**RHTO_02790 (DUF250 domain contaning protein) in Rhodotorula toruloides**

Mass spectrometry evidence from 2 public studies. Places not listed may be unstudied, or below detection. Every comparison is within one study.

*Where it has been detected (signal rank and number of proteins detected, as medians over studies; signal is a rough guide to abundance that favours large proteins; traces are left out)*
  cultured cells: #1800 of 3000 (2 studies, 1800 to 1900)

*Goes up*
  adapted strain with 20 mmol/L H2O2 (171 h) vs parental strain without H2O2 (168 h), both in late stationary phase, in Rhodotorula toruloides cells grown on xylose in batch bioreactors: 1.8× (n=3)

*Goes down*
  120 h stationary phase vs 48 h exponential phase, in Rhodotorula toruloides cells grown on xylose in batch bioreactors: 1.5× (n=3)
  168 h late stationary phase vs 48 h exponential phase, in Rhodotorula toruloides cells grown on xylose in batch bioreactors: 2.1× (n=3)